## LOC123187500 (Glucose-6-phosphate isomerase), Triticum aestivum

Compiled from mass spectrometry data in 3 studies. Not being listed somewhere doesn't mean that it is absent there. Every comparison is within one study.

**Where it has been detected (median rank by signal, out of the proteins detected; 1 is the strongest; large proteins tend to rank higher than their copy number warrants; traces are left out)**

- root; rank 450 of 6100 (1 study)
- wheat flour; rank 470 of 1900 (1 study)
- sourdough bread (microbial community with Triticum aestivum); rank 980 of 1800 (1 study)
- sourdough (microbial community with Triticum aestivum); rank 1200 of 2500 (1 study)
- leaf; rank 2300 of 4100 (1 study)